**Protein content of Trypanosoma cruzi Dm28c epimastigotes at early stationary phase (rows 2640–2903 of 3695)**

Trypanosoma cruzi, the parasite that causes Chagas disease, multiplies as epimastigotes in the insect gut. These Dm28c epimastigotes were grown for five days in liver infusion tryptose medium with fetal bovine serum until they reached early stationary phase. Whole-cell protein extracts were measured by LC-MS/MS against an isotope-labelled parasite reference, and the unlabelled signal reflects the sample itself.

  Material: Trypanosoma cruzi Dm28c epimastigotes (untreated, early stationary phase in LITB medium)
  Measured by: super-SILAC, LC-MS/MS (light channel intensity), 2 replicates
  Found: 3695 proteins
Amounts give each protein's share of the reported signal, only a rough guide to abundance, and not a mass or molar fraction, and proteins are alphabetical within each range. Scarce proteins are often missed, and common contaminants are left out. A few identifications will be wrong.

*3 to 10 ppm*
Gene,Accession,Name
TCDM_00009,V5BXN7,J domain-containing protein
TCDM_00101,V5C2R9,Sperm-tail PG-rich repeat protein
TCDM_00105,V5BXY9,Nucleoside diphosphate kinase
TCDM_00114,V5BCU7,Uncharacterized protein
TCDM_00117,V5C2T1,Uncharacterized protein
TCDM_00129,V5BY09,Integral membrane bound transporter domain-containing protein
TCDM_00146,V5C2U7,Plant heme peroxidase family profile domain-containing protein
TCDM_00170,V5BY37,EF-hand domain-containing protein
TCDM_00281,V5BSK4,SAM-dependent MTase RsmB/NOP-type domain-containing protein
TCDM_00336,V5BSP3,Uncharacterized protein
TCDM_00367,V5BCA0,Uncharacterized protein
TCDM_00409,V5DU51,GPR1/FUN34/yaaH family
TCDM_00440,V5C1N5,Uncharacterized protein
TCDM_00487,V5BWW5,Uncharacterized protein
TCDM_00488,V5C1Q9,Kinesin-like protein
TCDM_00526,V5BBV0,Membrane protein
TCDM_00534,V5BSB6,Lipoic acid synthetase
TCDM_00545,V5BX02,Uncharacterized protein
TCDM_00565,V5BSD7,C-CAP/cofactor C-like domain-containing protein
TCDM_00617,V5DSX9,DUF2779 domain-containing protein
TCDM_00676,V5BRT7,Uncharacterized protein
TCDM_00685,V5DT41,START domain-containing protein
TCDM_00773,V5C0I9,Pre-mRNA splicing factor
TCDM_00784,V5C0J7,WW domain-containing protein
TCDM_00793,V5DSG5,Anaphase-promoting complex subunit 4-like WD40 domain-containing protein
TCDM_00863,V5C0Q2,Actin
TCDM_00864,V5BRA0,SET domain-containing protein
TCDM_00866,V5BAU0,Uncharacterized protein
TCDM_00966,V5C075,TRUD domain-containing protein
TCDM_01065,V5BAF5,Uncharacterized protein
TCDM_01110,V5BZP6,Protein phosphatase 2C
TCDM_01145,V5BV22,ATP-dependent DEAD/H RNA helicase
TCDM_01178,V5BZX2,GPI transamidase component Tta2
TCDM_01189,V5BV49,Cell division related protein kinase 2
TCDM_01231,V5C004,Fructose-6-phosphate2-kinase/fructose-2
TCDM_01264,V5BZ65,Dynein arm light chain
TCDM_01317,V5B9D8,Uncharacterized protein
TCDM_01333,V5BPY5,CFAP61 dimerisation domain-containing protein
TCDM_01354,V5DR48,Cytosolic Fe-S cluster assembly factor NUBP2 homolog
TCDM_01392,V5B8W5,Calpain-like cysteine peptidase
TCDM_01399,V5BU15,Uncharacterized protein
TCDM_01419,V5BYW3,TOG domain-containing protein
TCDM_01628,V5BYN3,Uncharacterized protein
TCDM_01707,V5DPV2,Uncharacterized protein
TCDM_01799,V5DQ13,Uncharacterized protein
TCDM_01810,V5B8H7,Uncharacterized protein
TCDM_01846,V5BT24,Uncharacterized protein
TCDM_02039,V5DPB1,Uncharacterized protein
TCDM_02044,V5DPB5,Cleavage and polyadenylation specificity factor
TCDM_02109,V5BMS9,Uncharacterized protein
TCDM_02117,V5BSF5,Pentacotripeptide-repeat region of PRORP domain-containing protein
TCDM_02163,V5BX71,SH3 domain protein
TCDM_02186,V5DNB7,MI domain-containing protein
TCDM_02241,V5BS12,Glycosyl hydrolase-like protein
TCDM_02250,V5B6V7,Uncharacterized protein
TCDM_02267,V5BS35,Uncharacterized protein
TCDM_02339,V5DN09,Uracil-DNA glycosylase
TCDM_02384,V5B6K0,Small-subunit processome Utp12 domain-containing protein
TCDM_02393,V5DN54,Uncharacterized protein
TCDM_02448,V5BLR8,Dynein heavy chain
TCDM_02474,V5B692,Phosphatidylinositol 4-kinase
TCDM_02572,V5BR61,Ribosomal protein L22p/L17e
TCDM_02577,V5DMJ8,AAA+ ATPase domain-containing protein
TCDM_02816,V5BV40,Phospholipid-transporting ATPase
TCDM_02881,V5B517,U3 small nucleolar RNA-associated protein 18
TCDM_02936,V5BUW7,ATP-dependent chaperone
TCDM_02967,V5DLD2,RanBP2-type domain-containing protein
TCDM_02983,V5BKB8,Arf-GAP domain-containing protein
TCDM_03020,V5DLF4,ABC transporter domain-containing protein
TCDM_03022,V5BUM6,HIT domain-containing protein
TCDM_03062,V5BU90,Pre-rRNA-processing protein Ipi1 N-terminal domain-containing protein
TCDM_03131,V5B4N5,Cation transporter
TCDM_03166,V5BJT0,Dynein heavy chain
TCDM_03167,V5B4A8,ATP-dependent DEAD/H RNA helicase
TCDM_03180,V5DKX4,Conserved oligomeric Golgi complex subunit 3
TCDM_03199,V5BPI5,Uncharacterized protein
TCDM_03202,V5BJW7,Leucine-rich repeat protein (LRRP)
TCDM_03297,V5DKP0,ARP2/3 complex subunit
TCDM_03301,V5B453,CH-like domain-containing protein
TCDM_03335,V5BNV3,RNA binding protein
TCDM_03339,V5DK90,Uncharacterized protein
TCDM_03359,V5DKA7,Putative ribonuclease
TCDM_03418,V5B3X4,RNA helicase
TCDM_03501,V5BTA0,CUE domain-containing protein
TCDM_03520,V5B3M7,Armadillo repeat-containing protein 1
TCDM_03621,V5B3G2,IQ calmodulin-binding protein
TCDM_03651,V5BN87,U3 small nucleolar RNA-associated protein 20 domain-containing protein
TCDM_03653,V5BIM9,Uncharacterized protein
TCDM_03733,V5BSE7,RNA helicase
TCDM_03764,V5BMX1,Uncharacterized protein
TCDM_03767,V5B2V2,Uncharacterized protein
TCDM_03868,V5BMM9,DNA-directed RNA polymerase
TCDM_03908,V5BSA7,Nop domain-containing protein
TCDM_03958,V5BHW2,ATP-grasp domain-containing protein
TCDM_03992,V5BMH5,Protein kinase
TCDM_04042,V5DIL8,FAD/NAD(P)-binding domain-containing protein
TCDM_04055,V5BRT1,Conserved oligomeric Golgi complex subunit 6
TCDM_04077,V5DIP7,GTP-binding protein
TCDM_04079,V5BMA7,Nuclear cap binding complex subunit CBP110
TCDM_04134,V5BHJ6,Putative ABC transporter
TCDM_04159,V5B1T5,Leucine-rich repeat protein (LRRP)
TCDM_04231,V5BHD8,Mitochondrial RNA binding complex 1 subunit
TCDM_04232,V5B1W6,EF-hand domain-containing protein
TCDM_04297,V5B1Q7,Sec16 Sec23-binding domain-containing protein
TCDM_04310,V5BH77,Protein LTV1
TCDM_04311,V5B1R5,RNA-binding protein
TCDM_04380,V5BGX0,EF-hand domain-containing protein
TCDM_04438,V5BGN1,Uncharacterized protein
TCDM_04463,V5B178,LicD/FKTN/FKRP nucleotidyltransferase domain-containing protein
TCDM_04553,V5BKS9,Uncharacterized protein
TCDM_04585,V5BKV4,DNA repair protein RAD51
TCDM_04622,V5B0J3,Uncharacterized protein
TCDM_04629,V5DGX7,Uncharacterized protein
TCDM_04631,V5BQ33,Leucine-rich repeat protein (LRRP)
TCDM_04655,V5BKM5,Vacuolar protein sorting-associated protein 51 homolog
TCDM_04699,V5DGR9,SEC7 domain-containing protein
TCDM_04740,V5BQ04,Transmembrane protein
TCDM_04779,V5BPT3,Chromatin binding protein
TCDM_04824,V5DGC1,RNA-binding protein
TCDM_04828,V5BK09,C2H2-type domain-containing protein
TCDM_04850,V5BPJ2,Flagellar Member 4
TCDM_04853,V5BFG0,Uncharacterized protein
TCDM_04864,V5BPK4,Rac serine-threonine kinase
TCDM_04902,V5BJU9,Geranylgeranyl transferase type-2 subunit alpha
TCDM_04906,V5BF96,Uncharacterized protein
TCDM_04918,V5DG72,Uncharacterized protein
TCDM_04934,V5DG83,Uncharacterized protein
TCDM_04959,V5AZY6,RNA-binding protein
TCDM_04971,V5DFZ1,SET domain-containing protein
TCDM_05022,V5BF71,MINDY4 N-terminal dimerisation domain-containing protein
TCDM_05124,V5DFN8,Kinesin-like protein
TCDM_05149,V5BES7,Transmembrane protein
TCDM_05179,V5BEU9,Rab-GAP TBC domain-containing protein
TCDM_05268,V5BJ58,Uncharacterized protein
TCDM_05301,V5AZ68,AN1-type domain-containing protein
TCDM_05302,V5DFH6,Methyltransferase
TCDM_05344,V5BEE8,SPRY domain-containing protein
TCDM_05353,V5DFC4,Sphingosine kinase A
TCDM_05413,V5AYY7,Uncharacterized protein
TCDM_05457,V5AYP1,GTP-binding protein
TCDM_05504,V5DF06,Protein kinase
TCDM_05550,V5BN26,CRAL-TRIO domain-containing protein
TCDM_05578,V5DEK0,Protein kinase domain-containing protein
TCDM_05621,V5AYE8,Uncharacterized protein
TCDM_05661,V5BMR5,Uncharacterized protein
TCDM_05692,V5BIA8,PDZ domain-containing protein
TCDM_05706,V5BI13,Uncharacterized protein
TCDM_05712,V5DE87,DnaJ chaperone protein
TCDM_05739,V5DEA2,Uncharacterized protein
TCDM_05797,V5BMH6,Dynein axonemal assembly factor 4
TCDM_05808,V5BMI2,Uncharacterized protein
TCDM_05860,V5BDA2,Ubiquitin hydrolase
TCDM_06002,V5BM05,Conserved oligomeric Golgi complex subunit 1
TCDM_06012,V5BCX5,Casein kinase II
TCDM_06094,V5BHC0,Uncharacterized protein
TCDM_06170,V5BLP9,SET domain-containing protein
TCDM_06314,V5AWS0,Uncharacterized protein
TCDM_06339,V5BC79,Putative endosomal trafficking protein RME-8
TCDM_06344,V5BLB5,Mitochondrial carrier protein
TCDM_06423,V5BL87,MsrB domain-containing protein
TCDM_06512,V5AWH9,Uncharacterized protein
TCDM_06515,V5BGI7,Importin N-terminal domain-containing protein
TCDM_06587,V5DCK5,BBS4-like protein 4
TCDM_06639,V5BKU7,Dehydrogenase-like protein
TCDM_06657,V5AW65,Actin 2
TCDM_06721,V5BKG3,Cop-coated vesicle membrane protein p24
TCDM_06722,V5BBC9,DNA repair protein RAD2
TCDM_06801,V5BFW3,Trans-splicing factor
TCDM_06810,V5BBA9,Tudor domain-containing protein
TCDM_06814,V5BB42,Cyclic nucleotide-binding domain-containing protein
TCDM_06872,V5BK39,C2 domain-containing protein
TCDM_06905,V5BB27,tRNA (guanine(26)-N(2))-dimethyltransferase
TCDM_06935,V5DBJ5,HpcH/HpaI aldolase/citrate lyase domain-containing protein
TCDM_07004,V5BAV3,Uncharacterized protein
TCDM_07007,V5DBH6,Uncharacterized protein
TCDM_07033,V5BAR1,Uncharacterized protein
TCDM_07084,V5BAM8,Uncharacterized protein
TCDM_07090,V5BJR4,Uncharacterized protein
TCDM_07099,V5BAN7,SAM-dependent MTase RsmB/NOP-type domain-containing protein
TCDM_07242,V5BAG5,Uncharacterized protein
TCDM_07263,V5BAC3,Guanylate cyclase domain-containing protein
TCDM_07282,V5DAZ6,G domain-containing protein
TCDM_07310,V5BJB9,Uncharacterized protein
TCDM_07383,V5AUK1,Uncharacterized protein
TCDM_07411,V5AUL7,Protein kinase domain-containing protein
TCDM_07414,V5BEN2,PQ-loop repeat-containing protein 1
TCDM_07456,V5DAI7,Uncharacterized protein
TCDM_07542,V5B9R8,Thioredoxin
TCDM_07550,V5BIT0,Uncharacterized protein
TCDM_07571,V5BE75,ADP-ribosylation factor GTPase activating protein
TCDM_07584,V5DA61,Replication factor C
TCDM_07585,V5BE82,Oxidoreductase
TCDM_07609,V5B9N8,NADH dehydrogenase [ubiquinone] 1 alpha subcomplex assembly factor 3
TCDM_07610,V5AU86,Clp1 P-loop domain-containing protein
TCDM_07626,V5AU30,Uncharacterized protein
TCDM_07702,V5BIE9,Uncharacterized protein
TCDM_07708,V5BE04,Uncharacterized protein
TCDM_07731,V5ATU2,Uncharacterized protein
TCDM_07782,V5B992,REH2 DRSM domain-containing protein
TCDM_07831,V5BDS9,PDEase domain-containing protein
TCDM_07851,V5BI51,Oligomeric golgi complex component 8
TCDM_07861,V5BDP5,Uncharacterized protein
TCDM_07869,V5ATN7,Uncharacterized protein
TCDM_07895,V5D9L4,Rhodanese domain-containing protein
TCDM_07912,V5B8Y7,MATH domain-containing protein
TCDM_07955,V5ATF8,Uncharacterized protein
TCDM_07973,V5BHS7,Endosomal integral membrane protein
TCDM_08117,V5D906,Uncharacterized protein
TCDM_08173,V5D8U2,CID domain-containing protein
TCDM_08183,V5BHA4,Uncharacterized protein
TCDM_08235,V5D8L4,Cleavage and polyadenylation specificity factor 30 kDa subunit
TCDM_08300,V5ASH7,Trypanothione synthetase
TCDM_08361,V5D8G7,Uncharacterized protein
TCDM_08452,V5BC96,Alanine racemase 2
TCDM_08461,V5B7R0,Uncharacterized protein
TCDM_08483,V5AS90,SAM domain-containing protein
TCDM_08526,V5BGP4,Uncharacterized protein
TCDM_08666,V5D7S2,Uncharacterized protein
TCDM_08730,V5D7M8,Protein arginine methyltransferase NDUFAF7
TCDM_08762,V5D7G4,NIMA-related kinase
TCDM_08884,V5ARC8,Peroxisome assembly protein
TCDM_08902,V5BFR7,Sec20 C-terminal domain-containing protein
TCDM_08906,V5AR97,Exosome component CSL4
TCDM_08960,V5D729,BING4 C-terminal domain-containing protein
TCDM_08975,V5BB08,Uncharacterized protein
TCDM_09024,V5B6H0,Dynein arm light chain
TCDM_09025,V5AR05,Epsilon tubulin
TCDM_09124,V5AQU0,Uncharacterized protein
TCDM_09125,V5D6Q6,A-kinase anchor protein 7-like phosphoesterase domain-containing protein
TCDM_09129,V5AQU3,J domain-containing protein
TCDM_09278,V5D669,Amastin
TCDM_09358,V5AQ76,Nop14-like protein
TCDM_09360,V5D620,Uncharacterized protein
TCDM_09363,V5B5N7,Stress-induced protein sti1
TCDM_09512,V5APW4,Splicing factor Cactin C-terminal domain-containing protein
TCDM_09544,V5B587,TFIIH basal transcription factor complex helicase subunit
TCDM_09545,V5APS6,Cullin family profile domain-containing protein
TCDM_09572,V5B548,U4/U6 small nuclear ribonuclear protein
TCDM_09647,V5B9G2,VASt domain-containing protein
TCDM_09791,V5AP94,Transmembrane protein
TCDM_09811,V5AP50,Exosome-associated protein 4
TCDM_10056,V5B3X0,Uncharacterized protein
TCDM_10111,V5BCV3,Mannosyl-oligosaccharide glucosidase
TCDM_10202,V5AN63,TAP42-like protein
TCDM_10215,V5AN72,Peptide chain release factor 1
TCDM_10845,V5BB22,ABC1 atypical kinase-like domain-containing protein
TCDM_11208,V5B0Z2,Uncharacterized protein
TCDM_11668,V5AZT2,Uncharacterized protein
TCDM_11738,V5B432,MYND-type domain-containing protein
TCDM_12136,V5B7J3,Dispersed protein family protein 1 (DGF-1)
TCDM_12675,V5AQB1,AGP2beta-2
TCDM_13699,V5AMI4,Uncharacterized protein
TCDM_13812,V5BNS2,Leucine-rich repeat protein (LRRP)
TCDM_13933,V5BSJ7,Uncharacterized protein
TCDM_14032,V5BEK7,Elongin-C
TCDM_14040,V5BY96,PNO1 second type I KH domain-containing protein
TCDM_14097,V5BMY2,EF-hand domain-containing protein
TCDM_14168,V5BTM5,Uncharacterized protein
TCDM_14205,V5AR46,TPR-repeat protein
TCDM_14275,V5BBJ7,FYVE-type domain-containing protein
TCDM_14283,V5BDJ5,Mitochondrial import inner membrane translocase subunit TIM17
TCDM_14412,V5ATP4,Uncharacterized protein
TCDM_14478,V5BGT6,DNA-directed RNA polymerase I/III subunit
TCDM_14514,V5BGQ6,RNA polymerase-like protein